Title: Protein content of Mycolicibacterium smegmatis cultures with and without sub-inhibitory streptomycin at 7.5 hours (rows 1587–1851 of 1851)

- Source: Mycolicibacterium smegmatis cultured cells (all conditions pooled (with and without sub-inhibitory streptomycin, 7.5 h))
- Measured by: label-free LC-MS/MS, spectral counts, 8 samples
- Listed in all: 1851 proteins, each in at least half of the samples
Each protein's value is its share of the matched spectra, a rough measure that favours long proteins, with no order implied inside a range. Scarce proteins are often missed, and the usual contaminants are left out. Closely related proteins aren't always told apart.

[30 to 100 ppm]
- aroE shikimate-5-dehydrogenase
- cobG precorrin-3B synthase
- cobK precorrin-6x reductase
- cobL precorrin-6Y C5,15-methyltransferase (decarboxylating)
- cynS cyanate hydratase
- dapF Diaminopimelate epimerase
- dop Pup deamidase/depupylase
- dprE1 Decaprenylphosphoryl-beta-D-ribose oxidase
- dxs 1-deoxy-D-xylulose-5-phosphate synthase
- ectB diaminobutyrate--2-oxoglutarate aminotransferase
- ectC ectoine synthase
- egtB Hercynine oxygenase
- eltD Erythritol/L-threitol dehydrogenase
- ethA FAD-containing monooxygenase EthA
- fabG 3-oxoacyl-(acyl-carrier-protein) reductase
- fbiA Phosphoenolpyruvate transferase
- folB dihydroneopterin aldolase
- ftsY signal recognition particle-docking protein FtsY
- gabT 4-aminobutyrate transaminase
- galK galactokinase
- glmU Bifunctional protein GlmU
- hisI Phosphoribosyl-AMP cyclohydrolase
- hypB hydrogenase accessory protein HypB
- mmpl4a Mmp14a protein
- mshA D-inositol 3-phosphate glycosyltransferase
- MSMEG_0118 Zinc finger CGNR domain-containing protein
- MSMEG_0129 cyclase/dehydrase family protein
- MSMEG_0203 IS1096, tnpR protein
- MSMEG_0214 L-sorbosone dehydrogenase
- MSMEG_0240 Uncharacterized protein
- MSMEG_0261 p40 protein
- MSMEG_0269 3-oxoacyl-[acyl-carrier-protein] reductase
- MSMEG_0320 putative phosphotriesterase
- MSMEG_0363 TetR-family protein regulatory protein
- MSMEG_0408 type I modular polyketide synthase
- MSMEG_0418 succinate dehydrogenase flavoprotein subunit
- MSMEG_0424 Hsp20/alpha crystallin family protein
- MSMEG_0443 Hydrolase, carbon-nitrogen family protein
- MSMEG_0454 GntR-family protein transcriptional regulator
- MSMEG_0466 Metallopeptidase DUF4344
- MSMEG_0484 Formamidase
- MSMEG_0542 antar domain protein
- MSMEG_0607 S-adenosyl-L-methionine-dependent methyltransferase
- MSMEG_0655 glucose 1-dehydrogenase, putative
- MSMEG_0684 aldehyde oxidase and xanthine dehydrogenase, molybdopterin binding
- MSMEG_0696 alanine-rich protein
- MSMEG_0764 Na+/H+ antiporter
- MSMEG_0767 Lumazine-binding protein
- MSMEG_0839 ATP-dependent protease La (LON) domain subfamily protein
- MSMEG_0862 molybdopterin biosynthesis protein MoeA
- MSMEG_0866 DNA or RNA helicase of superfamily protein II
- MSMEG_0894 dihydrodipicolinate reductase
- MSMEG_0897 Four-carbon acid sugar kinase family protein
- MSMEG_0900 eptc-inducible aldehyde dehydrogenase
- MSMEG_0944 DNA binding domain, excisionase family protein
- MSMEG_0963 Uncharacterized protein
- MSMEG_1011 Short chain dehydrogenase
- MSMEG_1017 Glutaredoxin-like protein NrdH
- MSMEG_1038 GTP cyclohydrolase II
- MSMEG_1041
- MSMEG_1073 Oxidoreductase, short-chain dehydrogenase/reductase family protein
- MSMEG_1078 Hydrolase
- MSMEG_1138 alcohol dehydrogenase 1
- MSMEG_1147 mce related protein
- MSMEG_1154 formyl-coenzyme A transferase
- MSMEG_1180 N-carbamoyl-L-amino acid hydrolase
- MSMEG_1184 serine esterase, cutinase family protein
- MSMEG_1191 DUF5652 domain-containing protein
- MSMEG_1226 sulfatase-modifying factor 1
- MSMEG_1236 Mpr protein
- MSMEG_1247 DUF3320 domain-containing protein
- MSMEG_1252 DNA helicase
- MSMEG_1286 sulfatase family protein
- MSMEG_1294 2-oxo-4-hydroxy-4-carboxy-5-ureidoimidazoline decarboxylase
- MSMEG_1349 dgpf domain family protein
- MSMEG_1371 Mannose-6-phosphate isomerase
- MSMEG_1382 MmpL5 protein
- MSMEG_1430 transcriptional regulator, TetR family protein
- MSMEG_1451 arylsulfatase
- MSMEG_1563 short-chain dehydrogenase/reductase SDR
- MSMEG_1565 transcriptional regulator, TetR family protein
- MSMEG_1566 oxidoreductase
- MSMEG_1577 tRNA threonylcarbamoyladenosine biosynthesis protein TsaE
- MSMEG_1598 ATP-dependent transcriptional regulator
- MSMEG_1655 Hydrolase, alpha/beta fold family protein, putative
- MSMEG_1695 phosphoglucomutase/phosphomannomutase
- MSMEG_1712 ABC transporter periplasmic-binding protein YtfQ
- MSMEG_1725 putative transposase
- MSMEG_1763 leucine-responsive regulatory protein
- MSMEG_1811 Nucleoside triphosphate pyrophosphatase
- MSMEG_1832 Exonuclease
- MSMEG_1840 Rubredoxin
- MSMEG_1882 Diacylglycerol O-acyltransferase
- MSMEG_1894 short chain dehydrogenase
- MSMEG_1921 SEC-C motif domain protein
- MSMEG_1940 Hydrolase, alpha/beta fold family protein
- MSMEG_1992 L-carnitine dehydratase/bile acid-inducible protein F
- MSMEG_2019 short-chain dehydrogenase/reductase SDR
- MSMEG_2066 SnoaL-like domain-containing protein
- MSMEG_2095 serine esterase, cutinase family protein
- MSMEG_2127 Uroporphyrin-III C-methyltransferase
- MSMEG_2130 putative acyl-CoA dehydrogenase
- MSMEG_2194 MerR-family protein transcriptional regulator
- MSMEG_2209 transcriptional regulator, GntR family protein
- MSMEG_2225 transcriptional regulator, TetR family protein
- MSMEG_2363 amino acid-binding ACT
- MSMEG_2443 DUF2469 family protein
- MSMEG_2476 MarR family protein transcriptional regulatory protein
- MSMEG_2553 transcriptional regulator, TetR family protein
- MSMEG_2571 cupin 2, conserved barrel
- MSMEG_2634 SsuA/THI5-like domain-containing protein
- MSMEG_2642 DUF2277 domain-containing protein
- MSMEG_2761 putative secreted alanine rich protein
- MSMEG_2773 putative RNA methyltransferase
- MSMEG_2901 SnoaL-like domain-containing protein
- MSMEG_2929 thioesterase family protein
- MSMEG_2947 polyketide cyclase
- MSMEG_3024 NovD
- MSMEG_3051 guanylate kinase
- MSMEG_3079 Nucleotide-binding protein MSMEG_3079/MSMEI_3001
- MSMEG_3114 Photosystem I assembly BtpA
- MSMEG_3121 DNA-binding protein
- MSMEG_3137 oxidoreductase
- MSMEG_3141 conserved domain protein
- MSMEG_3148 DUF58 domain-containing protein
- MSMEG_3171 Uncharacterized protein
- MSMEG_3173 L-asparaginase
- MSMEG_3222 prolipoprotein diacylglyceryl transferase
- MSMEG_3225 ferredoxin-dependent glutamate synthase 1
- MSMEG_3228 acyl-CoA thioesterase II
- MSMEG_3250 ABC transporter, ATP-binding protein
- MSMEG_3284 transcriptional regulator, MarR family protein
- MSMEG_3376 beta-lactamase
- MSMEG_3379 2-deoxy-D-gluconate 3-dehydrogenase
- MSMEG_3381 acyl carrier protein phosphodiesterase
- MSMEG_3418 Polyketide cyclase / dehydrase and lipid transport
- MSMEG_3467 RNA-binding protein
- MSMEG_3495 MmpS5 protein
- MSMEG_3538 cyclopropane-fatty-acyl-phospholipid synthase 1
- MSMEG_3569 EthD domain-containing protein
- MSMEG_3575 cytidine/deoxycytidylate deaminase, zinc-binding region
- MSMEG_3580 antigen 85-C
- MSMEG_3613 Zinc finger CGNR domain-containing protein
- MSMEG_3630 transcriptional repressor, CopY family protein
- MSMEG_3637 CBS domain protein
- MSMEG_3663 oxidoreductase
- MSMEG_3686 Secreted protein
- MSMEG_3708 Catalase-related peroxidase
- MSMEG_3761 putative Clp protease subunit
- MSMEG_3768 macrolide-transport ATP-binding protein abc transporter
- MSMEG_3786 D-amino acid deaminase
- MSMEG_3843 Benzoylsuccinyl-CoA thiolase
- MSMEG_3844 lipid-transfer protein
- MSMEG_3855 Lipoprotein
- MSMEG_3863 pyridoxamine 5'-phosphate oxidase family protein
- MSMEG_3873 cobalamin biosynthesis protein cobIJ
- MSMEG_3882 glyoxalase family protein
- MSMEG_3883 5'-3' exonuclease
- MSMEG_3884 DUF4333 domain-containing protein
- MSMEG_3918 Uncharacterized protein
- MSMEG_4033 TetR-family protein transcriptional regulator
- MSMEG_4084 putative acyl-CoA dehydrogenase
- MSMEG_4115 3-hydroxybutyryl-CoA dehydrogenase
- MSMEG_4123 3-hydroxyisobutyrate dehydrogenase
- MSMEG_4172 D-ribose-binding periplasmic protein RbsB
- MSMEG_4191 Phosphatidylinositol kinase
- MSMEG_4199 Phospholipid-binding protein, PBP family
- MSMEG_4330 short chain dehydrogenase
- MSMEG_4338 possible transcriptional regulatory protein
- MSMEG_4361 DUF1918 domain-containing protein
- MSMEG_4362 universal stress protein family protein
- MSMEG_4428 DUF5709 domain-containing protein
- MSMEG_4450 alpha/beta hydrolase
- MSMEG_4475 LppP protein
- MSMEG_4488 Hydrolase, nudix family protein
- MSMEG_4518 Alpha-helical coiled-coil protein
- MSMEG_4570 Circularly permuted ATPgrasp domain-containing protein
- MSMEG_4618 isochorismatase family protein
- MSMEG_4651 AP endonuclease, family protein 2
- MSMEG_4661 sugar kinase, ribokinase family protein
- MSMEG_4685 oxidoreductase
- MSMEG_4724 oligoribonuclease
- MSMEG_4745 ErfK/YbiS/YcfS/YnhG family protein
- MSMEG_4784 Secreted protein
- MSMEG_4804 Hemophore-related protein
- MSMEG_4821 DUF1330 domain-containing protein
- MSMEG_4910 ATP-dependent Clp protease adaptor protein ClpS
- MSMEG_4948 Sua5/YciO/YrdC/YwlC family protein
- MSMEG_4969 two-component system response regulator
- MSMEG_4975 flavin-nucleotide-binding protein
- MSMEG_5030 Deazaflavin-dependent nitroreductase family protein
- MSMEG_5062 General stress protein 17M-like domain-containing protein
- MSMEG_5118 nudix hydrolase
- MSMEG_5148 CTP pyrophosphohydrolase
- MSMEG_5170 pyridoxamine 5'-phosphate oxidase family protein
- MSMEG_5172 Uncharacterized protein
- MSMEG_5208 Mce protein
- MSMEG_5210 Hydrolase
- MSMEG_5236 dienelactone hydrolase family protein
- MSMEG_5291 acyl-CoA synthase
- MSMEG_5475 acetate operon repressor
- MSMEG_5511 von Willebrand factor, type A
- MSMEG_5513 serine/threonine-protein kinase PknE
- MSMEG_5616 glyoxalase/bleomycin resistance protein/dioxygenase
- MSMEG_5681 probable ferredoxin/ferredoxin--NADP reductase
- MSMEG_5835 KsdD-like steroid dehydrogenase MSMEG_5835
- MSMEG_5886 enoyl-CoA hydratase
- MSMEG_5894 Mammalian cell entry protein
- MSMEG_5895 virulence factor mce family protein
- MSMEG_5906 putative acyl-CoA dehydrogenase
- MSMEG_5924 Lipoprotein LpqN
- MSMEG_6011 short chain dehydrogenase
- MSMEG_6029 Serine aminopeptidase S33 domain-containing protein
- MSMEG_6041 putative acyl-CoA dehydrogenase
- MSMEG_6047 cation ABC transporter, periplasmic cation-binding protein, putative
- MSMEG_6126 D-isomer specific 2-hydroxyacid dehydrogenase
- MSMEG_6194 beta-lactamase related protein
- MSMEG_6197 diaminopimelate decarboxylase
- MSMEG_6210 Phosphodiesterase
- MSMEG_6214 GatB/Yqey domain protein
- MSMEG_6219 ATPase family protein associated with various cellular activities (AAA)
- MSMEG_6288 Transmembrane protein
- MSMEG_6366 O-antigen export system, ATP-binding protein
- MSMEG_6454 Luciferase-like domain-containing protein
- MSMEG_6558 putative enoyl-CoA hydratase
- MSMEG_6628 transcriptional regulator, TetR family protein
- MSMEG_6741 antar domain protein
- MSMEG_6750 EvbL
- MSMEG_6753 Oxidoreductase, short chain dehydrogenase/reductase family protein
- MSMEG_6778 Secreted protein
- MSMEG_6790 AP endonuclease, family protein 2
- MSMEG_6791 3-hydroxybutyryl-CoA dehydrogenase
- MSMEG_6862 putative transcription regulator
- MSMEG_6923 TIGR03084 family protein
- MSMEG_6935 N-acetylmuramoyl-L-alanine amidase
- mtnN MTA/SAH nucleosidase
- murI Glutamate racemase
- otsA Trehalose-6-phosphate synthase
- pdxT Pyridoxal 5'-phosphate synthase subunit PdxT
- pknA serine/threonine protein kinase PknA
- ppm1 Polyprenol monophosphomannose synthase
- prfC peptide chain release factor 3
- prmC Release factor glutamine methyltransferase
- proB Glutamate 5-kinase
- purF amidophosphoribosyltransferase
- pyk pyruvate kinase
- rbsK ribokinase
- rbsR ribose operon repressor
- recX Regulatory protein RecX
- rhaD rhamnulose-1-phosphate aldolase/alcohol dehydrogenase
- ribD riboflavin biosynthesis protein RibD
- rimI ribosomal-protein-alanine acetyltransferase
- ripA Peptidoglycan endopeptidase RipA
- rmlA Glucose-1-phosphate thymidylyltransferase
- rpmG1 Large ribosomal subunit protein bL33A
- rpmJ Large ribosomal subunit protein bL36
- sdaA L-serine ammonia-lyase
- sdhC succinate dehydrogenase, cytochrome b556 subunit
- sepF Cell division protein SepF
- thiS thiamine biosynthesis protein ThiS
- thyA Thymidylate synthase
- translocase
- trmD tRNA (guanine-N1)-methyltransferase
- uppS Decaprenyl diphosphate synthase
- wrbA NAD(P)H:quinone oxidoreductase, type IV